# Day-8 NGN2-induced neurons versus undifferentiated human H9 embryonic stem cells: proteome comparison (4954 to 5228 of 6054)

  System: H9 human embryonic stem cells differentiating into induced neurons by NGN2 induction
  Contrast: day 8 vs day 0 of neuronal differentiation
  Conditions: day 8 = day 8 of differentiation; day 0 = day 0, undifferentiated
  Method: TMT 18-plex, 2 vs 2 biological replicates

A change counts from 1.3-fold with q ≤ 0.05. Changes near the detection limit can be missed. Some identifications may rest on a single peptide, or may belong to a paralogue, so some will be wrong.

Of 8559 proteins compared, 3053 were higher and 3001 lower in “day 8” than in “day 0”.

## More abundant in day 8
  ZNF652, Zinc finger protein 652 [1.5x, 2/2 agree, q=0.002]
  FAM120C, Constitutive coactivator of PPAR-gamma-like protein 2 [1.5x, 2/2 agree, q=0.0007]
  ZNF22, Zinc finger protein 22 [1.5x, 2/2 agree, q=4e-05]
  TET1, Methylcytosine dioxygenase TET1 [1.5x, 2/2 agree, q=3e-05]
  CYTH1, Cytohesin-1 [1.5x, 2/2 agree, q=0.0009]
  TUBGCP3, Gamma-tubulin complex component 3 [1.5x, 2/2 agree, q=8e-06]
  NAB1, NGFI-A-binding protein 1 [1.5x, 2/2 agree, q=0.0005]
  ZFP90, Zinc finger protein 90 homolog [1.5x, 2/2 agree, q=0.003]
  RSPRY1, RING finger and SPRY domain-containing protein 1 [1.5x, 2/2 agree, q=2e-05]
  UBXN11, UBX domain-containing protein 11 [1.5x, 2/2 agree, q=0.001]
  C12orf57, Protein C10 [1.5x, 2/2 agree, q=0.0001]
  RAD23B, UV excision repair protein RAD23 homolog B [1.5x, 2/2 agree, q=8e-06]
  ACSS3, Acyl-CoA synthetase short-chain family member 3, mitochondrial [1.5x, 2/2 agree, q=9e-06]
  PNPLA4, Patatin-like phospholipase domain-containing protein 4 [1.5x, 2/2 agree, q=9e-06]
  OSTM1, Osteopetrosis-associated transmembrane protein 1 [1.5x, 2/2 agree, q=0.0004]
  ABCB6, ATP-binding cassette sub-family B member 6 [1.5x, 2/2 agree, q=1e-05]
  CFAP36, Cilia- and flagella-associated protein 36 [1.5x, 2/2 agree, q=1e-05]
  DGLUCY, D-glutamate cyclase, mitochondrial [1.5x, 2/2 agree, q=0.0001]
  PYROXD1, Pyridine nucleotide-disulfide oxidoreductase domain-containing protein 1 [1.5x, 2/2 agree, q=0.0002]
  TPP1, Tripeptidyl-peptidase 1 [1.5x, 2/2 agree, q=4e-05]
  CELF2, CUGBP Elav-like family member 2 [1.5x, 2/2 agree, q=1e-05]
  VEZT, Vezatin [1.5x, 2/2 agree, q=2e-05]
  SEC22A, Vesicle-trafficking protein SEC22a [1.5x, 2/2 agree, q=0.005]
  MCUR1, Mitochondrial calcium uniporter regulator 1 [1.5x, 2/2 agree, q=3e-05]
  CWF19L1, CWF19-like protein 1 [1.5x, 2/2 agree, q=1e-05]
  DEPDC5, GATOR1 complex protein DEPDC5 [1.5x, 2/2 agree, q=1e-05]
  FKBP5, Peptidyl-prolyl cis-trans isomerase FKBP5 [1.5x, 2/2 agree, q=9e-06]
  FANCB, Fanconi anemia group B protein [1.5x, 2/2 agree, q=5e-05]
  TRIM13, E3 ubiquitin-protein ligase TRIM13 [1.5x, 2/2 agree, q=0.0001]
  ARPP19, cAMP-regulated phosphoprotein 19 [1.5x, 2/2 agree, q=0.001]
  TRNAU1AP, tRNA selenocysteine 1-associated protein 1 [1.5x, 2/2 agree, q=2e-05]
  ZNF777, Zinc finger protein 777 [1.5x, 2/2 agree, q=0.0002]
  EIF4A2, Eukaryotic initiation factor 4A-II [1.5x, 2/2 agree, q=1e-05]
  SIK2, Serine/threonine-protein kinase SIK2 [1.5x, 2/2 agree, q=0.0002]
  PGLS, 6-phosphogluconolactonase [1.5x, 2/2 agree, q=4e-05]
  ACAD10, Acyl-CoA dehydrogenase family member 10 [1.5x, 2/2 agree, q=4e-05]
  MROH1, Maestro heat-like repeat-containing protein family member 1 [1.5x, 2/2 agree, q=0.0001]
  JPT2, Jupiter microtubule associated homolog 2 [1.5x, 2/2 agree, q=2e-05]
  FRY, Protein furry homolog [1.5x, 2/2 agree, q=0.0001]
  APBB1, Amyloid beta precursor protein binding family B member 1 [1.5x, 2/2 agree, q=2e-05]
  DST, Dystonin [1.5x, 2/2 agree, q=1e-05]
  CZIB, CXXC motif containing zinc binding protein [1.5x, 2/2 agree, q=1e-05]
  ADPRS, ADP-ribosylhydrolase ARH3 [1.5x, 2/2 agree, q=2e-05]
  CIAO1, Probable cytosolic iron-sulfur protein assembly protein CIAO1 [1.5x, 2/2 agree, q=0.009]
  PARS2, Probable proline--tRNA ligase, mitochondrial [1.5x, 2/2 agree, q=1e-05]
  PBX3, Pre-B-cell leukemia transcription factor 3 [1.5x, 2/2 agree, q=1e-05]
  LGALS8, Galectin-8 [1.5x, 2/2 agree, q=0.0002]
  RAB6A, Ras-related protein Rab-6A [1.5x, 2/2 agree, q=1e-05]
  MAGT1, Dolichyl-diphosphooligosaccharide--protein glycosyltransferase subunit MAGT1 [1.5x, 2/2 agree, q=0.0002]
  AGAP1, Arf-GAP with GTPase, ANK repeat and PH domain-containing protein 1 [1.5x, 2/2 agree, q=0.0002]
  GMEB1, Glucocorticoid modulatory element-binding protein 1 [1.5x, 2/2 agree, q=4e-05]
  BCAT1, Branched-chain-amino-acid aminotransferase, cytosolic [1.5x, 2/2 agree, q=2e-05]
  STRN3, Striatin-3 [1.5x, 2/2 agree, q=1e-05]
  HDAC5, Histone deacetylase 5 [1.5x, 2/2 agree, q=2e-05]
  RAPGEF1, Rap guanine nucleotide exchange factor 1 [1.5x, 2/2 agree, q=6e-05]
  NDUFS3, NADH dehydrogenase [ubiquinone] iron-sulfur protein 3, mitochondrial [1.5x, 2/2 agree, q=0.0001]
  CRK, Adapter molecule crk [1.5x, 2/2 agree, q=1e-05]
  IFI16, Gamma-interferon-inducible protein 16 [1.5x, 2/2 agree, q=0.001]
  SPIN3, Spindlin-3 [1.5x, 2/2 agree, q=0.005]
  CEP120, Centrosomal protein of 120 kDa [1.5x, 2/2 agree, q=2e-05]
  SRP19, Signal recognition particle 19 kDa protein [1.5x, 2/2 agree, q=0.0001]
  PIGQ, Phosphatidylinositol N-acetylglucosaminyltransferase subunit Q [1.5x, 2/2 agree, q=0.001]
  PIGV, GPI alpha-1,6-mannosyltransferase 2 [1.5x, 2/2 agree, q=0.0004]
  EXOC1, Exocyst complex component 1 [1.5x, 2/2 agree, q=3e-05]
  MOB2, MOB kinase activator 2 [1.5x, 2/2 agree, q=5e-05]
  SPR, Sepiapterin reductase [1.5x, 2/2 agree, q=2e-05]
  CMTR1, Cap-specific mRNA (nucleoside-2'-O-)-methyltransferase 1 [1.5x, 2/2 agree, q=1e-05]
  TBCC, Tubulin-specific chaperone C [1.5x, 2/2 agree, q=0.0002]
  FAM50A, Protein FAM50A [1.5x, 2/2 agree, q=1e-05]
  GNB1L, Guanine nucleotide-binding protein subunit beta-like protein 1 [1.5x, 2/2 agree, q=0.003]
  CHD9, Chromodomain-helicase-DNA-binding protein 9 [1.5x, 2/2 agree, q=4e-05]
  ADGRL2, Adhesion G protein-coupled receptor L2 [1.5x, 2/2 agree, q=0.002]
  FRA10AC1, Protein FRA10AC1 [1.5x, 2/2 agree, q=6e-05]
  ATG2B, Autophagy-related protein 2 homolog B [1.5x, 2/2 agree, q=1e-05]
  UBA2, SUMO-activating enzyme subunit 2 [1.5x, 2/2 agree, q=1e-05]
  POMK, Protein O-mannose kinase [1.5x, 2/2 agree, q=4e-05]
  SIRT4, NAD-dependent protein lipoamidase sirtuin-4, mitochondrial [1.5x, 2/2 agree, q=0.004]
  ACAA1, 3-ketoacyl-CoA thiolase, peroxisomal [1.5x, 2/2 agree, q=8e-05]
  VPS33B, Vacuolar protein sorting-associated protein 33B [1.5x, 2/2 agree, q=1e-05]
  ARMH3, Armadillo-like helical domain-containing protein 3 [1.5x, 2/2 agree, q=5e-05]
  PPA2, Inorganic pyrophosphatase 2, mitochondrial [1.5x, 2/2 agree, q=5e-05]
  INTS15, Integrator complex subunit 15 [1.5x, 2/2 agree, q=2e-05]
  STRN4, Striatin-4 [1.5x, 2/2 agree, q=2e-05]
  MTRF1L, Peptide chain release factor 1-like, mitochondrial [1.5x, 2/2 agree, q=0.0006]
  DVL2, Segment polarity protein dishevelled homolog DVL-2 [1.5x, 2/2 agree, q=0.0001]
  FBXW9, F-box/WD repeat-containing protein 9 [1.5x, 2/2 agree, q=0.0006]
  YIF1B, Protein YIF1B [1.5x, 2/2 agree, q=0.0001]
  ATRN, Attractin [1.5x, 2/2 agree, q=1e-05]
  RWDD2B, RWD domain-containing protein 2B [1.5x, 2/2 agree, q=0.009]
  GNPAT, Dihydroxyacetone phosphate acyltransferase [1.5x, 2/2 agree, q=2e-05]
  PPP3R1, Calcineurin subunit B type 1 [1.5x, 2/2 agree, q=0.002]
  DCAF7, DDB1- and CUL4-associated factor 7 [1.5x, 2/2 agree, q=1e-05]
  NCDN, Neurochondrin [1.5x, 2/2 agree, q=0.002]
  NDUFA4, Cytochrome c oxidase subunit NDUFA4 [1.5x, 2/2 agree, q=1e-05]
  UBE3A, Ubiquitin-protein ligase E3A [1.5x, 2/2 agree, q=1e-05]
  TUBGCP2, Gamma-tubulin complex component 2 [1.5x, 2/2 agree, q=1e-05]
  HPF1, Histone PARylation factor 1 [1.5x, 2/2 agree, q=1e-05]
  SKIC2, Superkiller complex protein 2 [1.5x, 2/2 agree, q=2e-05]
  STAMBPL1, AMSH-like protease [1.5x, 2/2 agree, q=0.001]
  AP4M1, AP-4 complex subunit mu-1 [1.5x, 2/2 agree, q=0.001]
  SDCCAG8, Serologically defined colon cancer antigen 8 [1.5x, 2/2 agree, q=0.0008]
  OARD1, ADP-ribose glycohydrolase OARD1 [1.5x, 2/2 agree, q=1e-05]
  TVP23C, Golgi apparatus membrane protein TVP23 homolog C [1.5x, 2/2 agree, q=6e-05]
  HNRNPUL1, Heterogeneous nuclear ribonucleoprotein U-like protein 1 [1.5x, 2/2 agree, q=1e-05]
  ASMTL, Probable bifunctional dTTP/UTP pyrophosphatase/methyltransferase protein [1.5x, 2/2 agree, q=0.0004]
  RCCD1, RCC1 domain-containing protein 1 [1.5x, 2/2 agree, q=0.0004]
  PHYH, Phytanoyl-CoA dioxygenase, peroxisomal [1.5x, 2/2 agree, q=0.0005]
  NUSAP1, Nucleolar and spindle-associated protein 1 [1.5x, 2/2 agree, q=3e-05]
  PHTF2, Protein PHTF2 [1.5x, 2/2 agree, q=0.001]
  CNNM2, Metal transporter CNNM2 [1.5x, 2/2 agree, q=0.0001]
  SCYL3, Protein-associating with the carboxyl-terminal domain of ezrin [1.5x, 2/2 agree, q=2e-05]
  ALDH16A1, Aldehyde dehydrogenase family 16 member A1 [1.5x, 2/2 agree, q=2e-05]
  TNPO2, Transportin-2 [1.5x, 2/2 agree, q=1e-05]
  CERS6, Ceramide synthase 6 [1.5x, 2/2 agree, q=0.0006]
  CD248, Endosialin [1.5x, 2/2 agree, q=0.002]
  RAD51B, DNA repair protein RAD51 homolog 2 [1.5x, 2/2 agree, q=0.005]
  CEBPG, CCAAT/enhancer-binding protein gamma [1.5x, 2/2 agree, q=0.003]
  TMEM179, Transmembrane protein 179 [1.5x, 2/2 agree, q=0.006]
  MAP3K2, Mitogen-activated protein kinase kinase kinase 2 [1.5x, 2/2 agree, q=0.008]
  PANK2, Pantothenate kinase 2, mitochondrial [1.5x, 2/2 agree, q=1e-05]
  FAM120B, Constitutive coactivator of peroxisome proliferator-activated receptor gamma [1.5x, 2/2 agree, q=1e-05]
  TBPL1, TATA box-binding protein-like 1 [1.5x, 2/2 agree, q=8e-05]
  AKT2, RAC-beta serine/threonine-protein kinase [1.5x, 2/2 agree, q=8e-05]
  NSFL1C, NSFL1 cofactor p47 [1.5x, 2/2 agree, q=5e-05]
  RNF121, E3 ubiquitin ligase RNF121 [1.5x, 2/2 agree, q=0.003]
  BAG3, BAG family molecular chaperone regulator 3 [1.5x, 2/2 agree, q=1e-05]
  PICALM, Phosphatidylinositol-binding clathrin assembly protein [1.5x, 2/2 agree, q=1e-05]
  LMAN1, Protein ERGIC-53 [1.5x, 2/2 agree, q=0.0002]
  EXOC5, Exocyst complex component 5 [1.4x, 2/2 agree, q=1e-05]
  CHST12, Carbohydrate sulfotransferase 12 [1.4x, 2/2 agree, q=0.0003]
  FAH, Fumarylacetoacetase [1.4x, 2/2 agree, q=1e-05]
  SEPTIN7, Septin-7 [1.4x, 2/2 agree, q=8e-05]
  SERPINB1, Leukocyte elastase inhibitor [1.4x, 2/2 agree, q=2e-05]
  NXN, Nucleoredoxin [1.4x, 2/2 agree, q=1e-05]
  RAB40C, Ras-related protein Rab-40C [1.4x, 2/2 agree, q=0.0009]
  ZBTB10, Zinc finger and BTB domain-containing protein 10 [1.4x, 2/2 agree, q=0.0005]
  IRF2BP1, Interferon regulatory factor 2-binding protein 1 [1.4x, 2/2 agree, q=0.0002]
  EID2, EP300-interacting inhibitor of differentiation 2 [1.4x, 2/2 agree, q=0.002]

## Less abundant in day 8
  SENP3, Sentrin-specific protease 3 [1.5x, 2/2 agree, q=0.001]
  SENP6, Sentrin-specific protease 6 [1.5x, 2/2 agree, q=1e-05]
  SPART, Spartin [1.5x, 2/2 agree, q=0.004]
  MRPS2, Small ribosomal subunit protein uS2m [1.5x, 2/2 agree, q=0.0005]
  ACO1, Cytoplasmic aconitate hydratase [1.5x, 2/2 agree, q=2e-05]
  MAD2L2, Mitotic spindle assembly checkpoint protein MAD2B [1.5x, 2/2 agree, q=0.0002]
  ANAPC10, Anaphase-promoting complex subunit 10 [1.5x, 2/2 agree, q=0.0001]
  RPP38, Ribonuclease P protein subunit p38 [1.5x, 2/2 agree, q=0.0003]
  INO80, Chromatin-remodeling ATPase INO80 [1.5x, 2/2 agree, q=0.0003]
  SNW1, SNW domain-containing protein 1 [1.5x, 2/2 agree, q=1e-05]
  ALKBH7, Alpha-ketoglutarate-dependent dioxygenase alkB homolog 7, mitochondrial [1.5x, 2/2 agree, q=6e-05]
  HOMER1, Homer protein homolog 1 [1.5x, 2/2 agree, q=3e-05]
  SNRPB2, U2 small nuclear ribonucleoprotein B'' [1.5x, 2/2 agree, q=1e-05]
  YME1L1, ATP-dependent zinc metalloprotease YME1L1 [1.5x, 2/2 agree, q=1e-05]
  SETD2, Histone-lysine N-methyltransferase SETD2 [1.5x, 2/2 agree, q=1e-05]
  SRPRA, Signal recognition particle receptor subunit alpha [1.5x, 2/2 agree, q=1e-05]
  RACK1, Small ribosomal subunit protein RACK1 [1.5x, 2/2 agree, q=5e-05]
  DNAJB14, DnaJ homolog subfamily B member 14 [1.5x, 2/2 agree, q=4e-05]
  RTN4IP1, NAD(P)H oxidoreductase RTN4IP1, mitochondrial [1.5x, 2/2 agree, q=1e-05]
  KLHDC2, Kelch domain-containing protein 2 [1.5x, 2/2 agree, q=0.002]
  TIMM23, Mitochondrial import inner membrane translocase subunit Tim23 [1.5x, 2/2 agree, q=1e-05]
  MRPS6, Small ribosomal subunit protein bS6m [1.5x, 2/2 agree, q=0.0002]
  DDX50, ATP-dependent RNA helicase DDX50 [1.5x, 2/2 agree, q=2e-05]
  MOSPD1, Motile sperm domain-containing protein 1 [1.5x, 2/2 agree, q=6e-05]
  SLAIN1, SLAIN motif-containing protein 1 [1.5x, 2/2 agree, q=0.006]
  DLG5, Disks large homolog 5 [1.5x, 2/2 agree, q=0.002]
  POLE3, DNA polymerase epsilon subunit 3 [1.5x, 2/2 agree, q=2e-05]
  WDR55, WD repeat-containing protein 55 [1.5x, 2/2 agree, q=0.0004]
  ADI1, Acireductone dioxygenase [1.5x, 2/2 agree, q=0.0002]
  LIG1, DNA ligase 1 [1.5x, 2/2 agree, q=9e-05]
  MRPL14, Large ribosomal subunit protein uL14m [1.5x, 2/2 agree, q=1e-05]
  USP9X, Ubiquitin carboxyl-terminal hydrolase 9X [1.5x, 2/2 agree, q=1e-05]
  PGP, Glycerol-3-phosphate phosphatase [1.5x, 2/2 agree, q=2e-05]
  DPH1, 2-(3-amino-3-carboxypropyl)histidine synthase subunit 1 [1.5x, 2/2 agree, q=0.0004]
  ZRANB3, DNA annealing helicase and endonuclease ZRANB3 [1.5x, 2/2 agree, q=1e-05]
  FLAD1, FAD synthase [1.5x, 2/2 agree, q=1e-05]
  HGH1, Protein HGH1 homolog [1.5x, 2/2 agree, q=0.0003]
  METTL18, Histidine protein methyltransferase 1 homolog [1.5x, 2/2 agree, q=0.0004]
  RNF8, E3 ubiquitin-protein ligase RNF8 [1.5x, 2/2 agree, q=0.007]
  CKS1B, Cyclin-dependent kinases regulatory subunit 1 [1.5x, 2/2 agree, q=0.001]
  CRY1, Cryptochrome-1 [1.5x, 2/2 agree, q=0.002]
  SFR1, Swi5-dependent recombination DNA repair protein 1 homolog [1.5x, 2/2 agree, q=7e-05]
  CMSS1, Protein CMSS1 [1.5x, 2/2 agree, q=0.0005]
  RELB, Transcription factor RelB [1.5x, 2/2 agree, q=0.0007]
  CAMKMT, Calmodulin-lysine N-methyltransferase [1.4x, 2/2 agree, q=0.0002]
  RPL30, Large ribosomal subunit protein eL30 [1.4x, 2/2 agree, q=1e-05]
  OXNAD1, Oxidoreductase NAD-binding domain-containing protein 1 [1.4x, 2/2 agree, q=1e-05]
  CCDC28A, Coiled-coil domain-containing protein 28A [1.4x, 2/2 agree, q=6e-05]
  ITPRIP, Inositol 1,4,5-trisphosphate receptor-interacting protein [1.4x, 2/2 agree, q=0.0007]
  TRMU, Mitochondrial tRNA-specific 2-thiouridylase 1 [1.4x, 2/2 agree, q=2e-05]
  PPM1G, Protein phosphatase 1G [1.4x, 2/2 agree, q=2e-05]
  THOP1, Thimet oligopeptidase [1.4x, 2/2 agree, q=1e-05]
  MALSU1, Mitochondrial assembly of ribosomal large subunit protein 1 [1.4x, 2/2 agree, q=0.0002]
  CTNNA1, Catenin alpha-1 [1.4x, 2/2 agree, q=2e-05]
  LSM12, Protein LSM12 [1.4x, 2/2 agree, q=3e-05]
  STK11, Serine/threonine-protein kinase STK11 [1.4x, 2/2 agree, q=9e-05]
  DKK3, Dickkopf-related protein 3 [1.4x, 2/2 agree, q=0.003]
  TOMM40, Mitochondrial import receptor subunit TOM40 homolog [1.4x, 2/2 agree, q=2e-05]
  MRPL18, Large ribosomal subunit protein uL18m [1.4x, 2/2 agree, q=0.0005]
  ABCD4, Lysosomal cobalamin transporter ABCD4 [1.4x, 2/2 agree, q=3e-05]
  MRPL42, Large ribosomal subunit protein mL42 [1.4x, 2/2 agree, q=4e-05]
  EPHX1, Epoxide hydrolase 1 [1.4x, 2/2 agree, q=2e-05]
  CPD, Carboxypeptidase D [1.4x, 2/2 agree, q=2e-05]
  NOSIP, Nitric oxide synthase-interacting protein [1.4x, 2/2 agree, q=2e-05]
  SASS6, Spindle assembly abnormal protein 6 homolog [1.4x, 2/2 agree, q=7e-05]
  OXA1L, Mitochondrial inner membrane protein OXA1L [1.4x, 2/2 agree, q=0.0001]
  AKAP17A, A-kinase anchor protein 17A [1.4x, 2/2 agree, q=0.0001]
  TOE1, Target of EGR1 protein 1 [1.4x, 2/2 agree, q=3e-05]
  NAA10, N-alpha-acetyltransferase 10 [1.4x, 2/2 agree, q=0.0001]
  EXOSC2, Exosome complex component RRP4 [1.4x, 2/2 agree, q=6e-05]
  MRPL20, Large ribosomal subunit protein bL20m [1.4x, 2/2 agree, q=0.0001]
  ENOSF1, Mitochondrial enolase superfamily member 1 [1.4x, 2/2 agree, q=0.003]
  SMARCC1, SWI/SNF complex subunit SMARCC1 [1.4x, 2/2 agree, q=2e-05]
  EXD2, Exonuclease 3'-5' domain-containing protein 2 [1.4x, 2/2 agree, q=4e-05]
  ADPRH, ADP-ribosylhydrolase ARH1 [1.4x, 2/2 agree, q=0.0001]
  NCKIPSD, NCK-interacting protein with SH3 domain [1.4x, 2/2 agree, q=0.0001]
  PDZD11, PDZ domain-containing protein 11 [1.4x, 2/2 agree, q=0.002]
  IPO11, Importin-11 [1.4x, 2/2 agree, q=4e-05]
  SASH1, SAM and SH3 domain-containing protein 1 [1.4x, 2/2 agree, q=3e-05]
  IPO5, Importin-5 [1.4x, 2/2 agree, q=2e-05]
  CARHSP1, Calcium-regulated heat-stable protein 1 [1.4x, 2/2 agree, q=0.0001]
  DCUN1D5, DCN1-like protein 5 [1.4x, 2/2 agree, q=0.0003]
  MRPL10, Large ribosomal subunit protein uL10m [1.4x, 2/2 agree, q=0.0005]
  BOD1, Biorientation of chromosomes in cell division protein 1 [1.4x, 2/2 agree, q=0.001]
  ATL2, Atlastin-2 [1.4x, 2/2 agree, q=2e-05]
  LPCAT4, Lysophospholipid acyltransferase LPCAT4 [1.4x, 2/2 agree, q=2e-05]
  CABIN1, Calcineurin-binding protein cabin-1 [1.4x, 2/2 agree, q=8e-05]
  CPSF1, Cleavage and polyadenylation specificity factor subunit 1 [1.4x, 2/2 agree, q=2e-05]
  RPS8, Small ribosomal subunit protein eS8 [1.4x, 2/2 agree, q=0.002]
  ITPA, Inosine triphosphate pyrophosphatase [1.4x, 2/2 agree, q=2e-05]
  SRGAP2, SLIT-ROBO Rho GTPase-activating protein 2 [1.4x, 2/2 agree, q=2e-05]
  RPP14, Ribonuclease P protein subunit p14 [1.4x, 2/2 agree, q=0.0004]
  SRP54, Signal recognition particle subunit SRP54 [1.4x, 2/2 agree, q=2e-05]
  SAFB, Scaffold attachment factor B1 [1.4x, 2/2 agree, q=2e-05]
  MED7, Mediator of RNA polymerase II transcription subunit 7 [1.4x, 2/2 agree, q=0.01]
  KHDC4, KH homology domain-containing protein 4 [1.4x, 2/2 agree, q=0.0004]
  TUFT1, Tuftelin [1.4x, 2/2 agree, q=2e-05]
  MRPL9, Large ribosomal subunit protein bL9m [1.4x, 2/2 agree, q=2e-05]
  GPATCH2, G patch domain-containing protein 2 [1.4x, 2/2 agree, q=0.0003]
  INTS3, Integrator complex subunit 3 [1.4x, 2/2 agree, q=2e-05]
  TYW5, tRNA wybutosine-synthesizing protein 5 [1.4x, 2/2 agree, q=0.0001]
  MAIP1, m-AAA protease-interacting protein 1, mitochondrial [1.4x, 2/2 agree, q=0.0003]
  INTS6, Integrator complex subunit 6 [1.4x, 2/2 agree, q=2e-05]
  PXYLP1, 2-phosphoxylose phosphatase 1 [1.4x, 2/2 agree, q=0.002]
  NFRKB, Nuclear factor related to kappa-B-binding protein [1.4x, 2/2 agree, q=4e-05]
  UHRF1, E3 ubiquitin-protein ligase UHRF1 [1.4x, 2/2 agree, q=5e-05]
  GRID2, Glutamate receptor ionotropic, delta-2 [1.4x, 2/2 agree, q=0.007]
  SEPHS2, Selenide, water dikinase 2 [1.4x, 2/2 agree, q=0.0005]
  CCNYL1, Cyclin-Y-like protein 1 [1.4x, 2/2 agree, q=0.001]
  MRPL17, Large ribosomal subunit protein bL17m [1.4x, 2/2 agree, q=0.0001]
  RAD1, Cell cycle checkpoint protein RAD1 [1.4x, 2/2 agree, q=0.0002]
  KPNA3, Importin subunit alpha-4 [1.4x, 2/2 agree, q=2e-05]
  SNX16, Sorting nexin-16 [1.4x, 2/2 agree, q=0.04]
  EDRF1, Erythroid differentiation-related factor 1 [1.4x, 2/2 agree, q=2e-05]
  MTHFS, 5-formyltetrahydrofolate cyclo-ligase [1.4x, 2/2 agree, q=0.0003]
  CCT7, T-complex protein 1 subunit eta [1.4x, 2/2 agree, q=3e-05]
  TRAPPC3, Trafficking protein particle complex subunit 3 [1.4x, 2/2 agree, q=3e-05]
  MED24, Mediator of RNA polymerase II transcription subunit 24 [1.4x, 2/2 agree, q=2e-05]
  FLII, Protein flightless-1 homolog [1.4x, 2/2 agree, q=5e-05]
  TM2D3, TM2 domain-containing protein 3 [1.4x, 2/2 agree, q=0.002]
  MACO1, Macoilin [1.4x, 2/2 agree, q=0.0002]
  SRP72, Signal recognition particle subunit SRP72 [1.4x, 2/2 agree, q=2e-05]
  SYN2, Synapsin-2 [1.4x, 2/2 agree, q=0.006]
  SDF2L1, Stromal cell-derived factor 2-like protein 1 [1.4x, 2/2 agree, q=6e-05]
  SETD3, Actin-histidine N-methyltransferase [1.4x, 2/2 agree, q=2e-05]
  ZDHHC13, Palmitoyltransferase ZDHHC13 [1.4x, 2/2 agree, q=8e-05]
  YY1, Transcriptional repressor protein YY1 [1.4x, 2/2 agree, q=6e-05]
  TBC1D22B, TBC1 domain family member 22B [1.4x, 2/2 agree, q=3e-05]
  WDR89, WD repeat-containing protein 89 [1.4x, 2/2 agree, q=0.0002]
  OGT, UDP-N-acetylglucosamine--peptide N-acetylglucosaminyltransferase 110 kDa subunit [1.4x, 2/2 agree, q=7e-05]
  PLEKHO1, Pleckstrin homology domain-containing family O member 1 [1.4x, 2/2 agree, q=0.002]
  GPRC5C, G-protein coupled receptor family C group 5 member C [1.4x, 2/2 agree, q=3e-05]
  DCUN1D4, DCN1-like protein 4 [1.4x, 2/2 agree, q=0.0001]
  SLC27A3, Long-chain fatty acid transport protein 3 [1.4x, 2/2 agree, q=2e-05]
  OCIAD1, OCIA domain-containing protein 1 [1.4x, 2/2 agree, q=2e-05]
  DHX16, Pre-mRNA-splicing factor ATP-dependent RNA helicase DHX16 [1.4x, 2/2 agree, q=2e-05]
  CCT8, T-complex protein 1 subunit theta [1.4x, 2/2 agree, q=2e-05]